== Homo sapiens SLC2A5 (Solute carrier family 2, facilitated glucose transporter member 5) [P22732] ==

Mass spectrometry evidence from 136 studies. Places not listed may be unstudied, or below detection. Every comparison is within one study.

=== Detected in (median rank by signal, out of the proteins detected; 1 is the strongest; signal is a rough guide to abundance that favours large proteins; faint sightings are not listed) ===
  3D intestinal model (Homo sapiens with Entamoeba histolytica); #160 of 1200 (1 study)
  3D intestinal model; #160 of 1100 (1 study)
  sperm; #440 of 3300 (8 studies, middle half 210 to 750)
  3D bone model; #450 of 3300 (1 study)
  jejunal enterocytes; #860 of 6200 (1 study)
  intestine; #520 of 2200 (1 study)
  jejunal mucosa; #920 of 6400 (1 study)
  urine; #520 of 1700 (8 studies, middle half 440 to 670)
  small intestine epithelium; #380 of 890 (1 study)
  duodenum; #640 of 1500 (1 study)
  induced hepatocytes; #1600 of 5900 (1 study)
  semen; #1000 of 1800 (1 study)
  kidney cortex; #1600 of 4600 (2 studies)
  NB4 cells; #1500 of 3800 (1 study)
  Ramos cells; #1700 of 4500 (5 studies, 890 to 1900)
  THP-1 cells; #2100 of 5900 (12 studies, middle half 1400 to 2800)
  MUTZ-3 cells; #1900 of 4200 (1 study)
  kidney; #1900 of 4200 (4 studies, 1000 to 4000)
  kidney tubulointerstitium; #2500 of 6800 (1 study)
  THP-1 macrophages; #2200 of 4800 (6 studies, 1000 to 4400)
  low-density neutrophils; #1800 of 3100 (1 study)
  white matter; #2000 of 3600 (1 study)
  olfactory bulb; #2000 of 3300 (1 study)
  ileum; #2100 of 3500 (1 study)
  AML cells; #2900 of 6600 (1 study)
  neutrophils; #2000 of 3200 (3 studies, 1800 to 3400)
  peripheral blood AML blasts; #2700 of 5500 (1 study)
  pleura; #2700 of 5500 (1 study)
  carotid atherosclerotic plaque; #2400 of 4400 (1 study)
  testis; #2800 of 5700 (1 study)
  blood neutrophils; #2500 of 4000 (8 studies, middle half 1900 to 2800)
  peripheral blood leukemia cells; #2900 of 5500 (1 study)
  OCI-AML3 cells; #2700 of 4300 (1 study)
  intestinal organoid monolayers (Homo sapiens with microbial community); #3300 of 6300 (1 study)
  cerebral cortex; #3300 of 6200 (2 studies)
  OCI-Ly1 cells; #3800 of 7900 (1 study)
  MCF10A cells; #3500 of 6300 (1 study)
  iPSC-derived macrophages; #3500 of 6400 (2 studies, 2600 to 4400)
  monocyte-derived macrophages; #3400 of 5500 (2 studies, 2400 to 4300)
  synovial fibroblasts; #3500 of 6000 (1 study)
  prefrontal cortex; #4200 of 8500 (1 study)
  THP-1 cells (Homo sapiens with Semliki Forest virus); #3200 of 4900 (1 study)
  Burkitt lymphoma tumor; #3200 of 4900 (1 study)
  MV4-11 cells; #3800 of 6700 (5 studies, 1300 to 6400)
  THP-1 macrophages (Homo sapiens with Vaccinia virus); #4100 of 7200 (1 study)
  PLB-985 cells; #3700 of 5900 (1 study)
  iPSC-derived microglia; #4000 of 6700 (2 studies, 3600 to 4400)
  mobilized peripheral blood CD34+ cells; #4400 of 8300 (1 study)
  U937 cells; #4100 of 6400 (3 studies, 2000 to 4400)
  TEX cells; #4600 of 6800 (1 study)
  LP-1 cells; #5300 of 8100 (1 study)
  NALM-6 cells; #5400 of 8100 (1 study)
  NCI-H929 cells; #6000 of 8500 (1 study)

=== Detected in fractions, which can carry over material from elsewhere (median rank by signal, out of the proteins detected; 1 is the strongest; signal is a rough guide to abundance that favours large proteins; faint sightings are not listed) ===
  myeloma plasma cells, cell surface; #32 of 2000 (1 study)
  THP-1 cells, cell surface; #27 of 540 (1 study)
  EBV B lymphoblastoid cells, cell surface; #90 of 2700 (1 study)
  TOM-1 cells, cell surface; #88 of 2300 (1 study)
  BV-173 cells, cell surface; #110 of 2500 (1 study)
  myeloma cell lines, cell surface; #90 of 850 (1 study)
  plasma cells, cell surface; #190 of 3500 (1 study)
  BJAB cells, cell surface; #100 of 940 (1 study)
  B cells, cell surface; #73 of 380 (1 study)
  RPMI 8226 cells, cell surface; #210 of 2900 (2 studies, 180 to 240)
  SUP-B15 cells, cell surface; #200 of 2300 (1 study)
  B-ALL cell lines, cell surface; #110 of 750 (1 study)
  urine, extracellular vesicles; #160 of 1300 (10 studies, middle half 110 to 300)
  RS4;11 cells, cell surface; #230 of 2600 (1 study)
  AMO-1 cells, cell surface; #260 of 2600 (3 studies, 230 to 470)
  B cells, cell surface (Homo sapiens with Human gammaherpesvirus 4); #120 of 410 (1 study)
  SEM cells, cell surface; #330 of 2400 (1 study)
  ARH-77 cells, cell surface; #380 of 2500 (1 study)
  KOPN-8 cells, cell surface; #350 of 2100 (1 study)
  REH cells, cell surface; #390 of 2300 (1 study)
  Caco-2 cells, membranes; #500 of 2600 (1 study)
  amniotic fluid, extracellular vesicles; #620 of 4100 (2 studies, 220 to 1000)
  BEL-1 cells, cell surface; #590 of 2300 (1 study)

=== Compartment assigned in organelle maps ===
  plasma membrane; THP-1 cells

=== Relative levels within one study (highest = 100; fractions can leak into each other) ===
  TOM-1 cells cell surface 100, EBV B lymphoblastoid cells cell surface 73, BV-173 cells cell surface 56, SUP-B15 cells cell surface 30, down to BEL-1 cells cell surface 6
  COG-LL-355h cells 100, COG-LL-394h cells 93, MHH-CALL-4 cells 81, Kasumi-10 cells 72, down to MOLT-16 cells 6
  Caco-2 cells membranes 100

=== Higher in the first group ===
  EBV infection (28 days) vs uninfected [primary B cells isolated from human peripheral blood and cultured]: 2.4× (n=3)
  rosiglitazone vs solvent control [adipocytes differentiated in culture from stromal vascular fraction cells of human subcutaneous adipose tissue]: 13× (n=7)
  CD44 siRNA knockdown vs control [human Hs578T breast cancer cells]: 1.7× (n=3)
  induced hepatocytes vs iPSCs, both control [induced hepatocytes differentiated from human iPSCs in culture vs human induced pluripotent stem cells]: quantified only in iHep control (n=5)
  passage 0 vs day 17 of differentiation [human induced pluripotent stem cells differentiated into keratinocytes in culture]: quantified only in Passage 0 (n=5)
  day 11 of differentiation vs day 0 iPSCs [human Ff-I01 iPSCs differentiated into hepatocyte-like cells in 2D culture]: 9.1× (n=3)
  day 13 of differentiation vs day 0 iPSCs [human Ff-I01 iPSCs differentiated into hepatocyte-like cells in 2D culture]: 34× (n=3)
  day 17 of differentiation vs day 0 iPSCs [human Ff-I01 iPSCs differentiated into hepatocyte-like cells in 2D culture]: 40× (n=2)
  day 21 of differentiation vs day 0 iPSCs [human Ff-I01 iPSCs differentiated into hepatocyte-like cells in 2D culture]: 23× (n=3)
  basal-out suspension culture vs Matrigel culture, both in differentiation medium for 6 days [human jejunal enteroids derived from adult stem cells]: quantified only in Basal-out enteroids (n=4)
  apical-out suspension culture vs Matrigel culture, both in differentiation medium for 6 days [human jejunal enteroids derived from adult stem cells]: quantified only in Apical-out enteroids (n=4)
  metformin vs no metformin, both with IFN-gamma [human monocyte-derived macrophages]: 1.7× (n=8)
  CAF-induced MDSC vs immature dendritic cells [monocyte-derived myeloid cells from healthy human blood donors]: quantified only in CAF-induced MDSC (n=3)
  DOT1L inhibitor plus EZH2 inhibitor vs DMSO [human OCI-Ly18 diffuse large B cell lymphoma cells]: 1.8× (n=4)
  KSFM vs MEM culture medium in RWPE-1 cells [human RWPE-1 benign prostate epithelial cells]: 1.6× (n=3)
  semantic dementia vs non-demented controls [laser-microdissected grey matter of temporal cortex from human post-mortem brain]: 2× (n=22)
  MVA infection (12 h) vs mock-infected (12 h) [PMA-differentiated human THP-1 macrophages]: 2.1× (n=2)
  MVA infection with cytosine arabinoside (12 h) vs mock-infected (12 h) [PMA-differentiated human THP-1 macrophages]: 2× (n=2)

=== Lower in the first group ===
  22Rv1 prostate cancer cells vs benign RWPE-1 cells, both in MEM [human 22Rv1 prostate cancer cells vs human RWPE-1 benign prostate epithelial cells]: quantified only in RWPE-1 MEM (n=3)
  term vs second trimester gestation [extracellular vesicles isolated from human amniotic fluid]: 8.5× (n=6)
  EBV infection (2 days) vs uninfected [primary B cells isolated from human peripheral blood and cultured]: 1.5× (n=3)
  14 days on 3D PDMS scaffolds vs day 0 [CD34-positive hematopoietic stem cells from mobilized peripheral blood of healthy donors, expanded in vitro]: 2.3× (n=4)
  HNF4A DNA-binding domain deletion vs wild type, at day 9 [hepatic progenitor cells (day 9 of differentiation) derived from human embryonic stem cells]: quantified only in Day 9 WT (n=4)
  HNF4A SUMO consensus motif mutant (K365R, D367A) vs wild type, at day 9 [hepatic progenitor cells (day 9 of differentiation) derived from human embryonic stem cells]: 1.8× (n=4)
  HNF4A DNA-binding domain deletion vs wild type, at day 16 [immature hepatocytes (day 16 of differentiation) derived from human embryonic stem cells]: quantified only in Day 16 WT (n=4)
  ischemia-reperfusion stage 2 vs normal tissue [human intestine tissue]: 2.8× (n=3)
  1000 nM PTN vs untreated [human iPSC-derived microglia-like cells]: 1.6× (n=4)
  LNCaP prostate cancer cells vs benign RWPE-1 cells, both in MEM [human LNCaP prostate cancer cells vs human RWPE-1 benign prostate epithelial cells]: quantified only in RWPE-1 MEM (n=3)
  PC3 prostate cancer cells vs benign RWPE-1 cells, both in MEM [human PC3 prostate cancer cells vs human RWPE-1 benign prostate epithelial cells]: quantified only in RWPE-1 MEM (n=3)
  10 µM TBBPA vs DMSO (4 days) [in vitro differentiated human SGBS adipocytes]: 3.4× (n=4)
  rosiglitazone vs DMSO (8 days) [in vitro differentiated human SGBS adipocytes]: 2.2× (n=3)
  10 µM TBBPA vs DMSO (8 days) [in vitro differentiated human SGBS adipocytes]: 4.1× (n=4)
  10 µM TBBPS vs DMSO (8 days) [in vitro differentiated human SGBS adipocytes]: 1.9× (n=4)
  10 µM TCBPA vs DMSO (8 days) [in vitro differentiated human SGBS adipocytes]: 8.9× (n=4)
  Semliki Forest virus infection vs mock [human THP-1 cells]: 1.7× (n=4)
  PMA-differentiated M0 macrophages vs undifferentiated THP-1 monocytes [PMA-differentiated human THP-1 macrophages vs human THP-1 cells]: 2× (n=3)
  prostratin vs untreated [human U937 promonocytic cells]: 1.4× (n=3)
  recipients 4 weeks after transplantation vs donors before transplantation [urine of people in living kidney transplantation]: 4× (n=23)
  recipients 1 year after transplantation vs donors before transplantation [urine of people in living kidney transplantation]: 2.9× (n=4)

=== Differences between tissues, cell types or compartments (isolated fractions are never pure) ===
  density fraction 7 (mitochondria-enriched EVs) vs fraction 4 (endo-lysosomal-enriched EVs) [extracellular vesicles isolated by density gradient from postmortem brain tissue of individuals with Alzheimer's disease]: 1.6× lower (n=8)
  density fraction 8 vs fraction 1 [extracellular vesicles isolated by density gradient from postmortem brain tissue of individuals with Alzheimer's disease]: 3.1× lower (n=5)
  RS4;11 B-ALL cells vs EBV B lymphoblastoid cells [Homo sapiens cell surface]: 3.1× lower (n=3)

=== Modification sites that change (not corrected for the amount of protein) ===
  Y485 tyrosine phosphorylation (P22732): CSK inhibitor (15 min) vs DMSO [human HBL1 B-cell lymphoma cells]: 1.7× lower (n=3)
  Y485 tyrosine phosphorylation (P22732): CSK inhibitor (120 min) vs DMSO [human HBL1 B-cell lymphoma cells]: 2.7× lower (n=3)
  Y485 phosphotyrosine (P22732): BTK L528W vs wild-type BTK, both DMSO-treated [human TMD8 lymphoma cells expressing BTK]: 1.4× higher (n=2)
  Y485 phosphotyrosine (P22732): pirtobrutinib vs DMSO in wild-type BTK cells [human TMD8 lymphoma cells expressing BTK]: 1.9× higher (n=2)
  Y485 phosphotyrosine (P22732): pirtobrutinib vs DMSO in BTK L528W cells [human TMD8 lymphoma cells expressing BTK]: 1.4× higher (n=3)
  Y485 tyrosine phosphorylation (P22732): CSK inhibitor (120 min) vs DMSO [human TMD8 B-cell lymphoma cells]: 3.3× higher (n=3)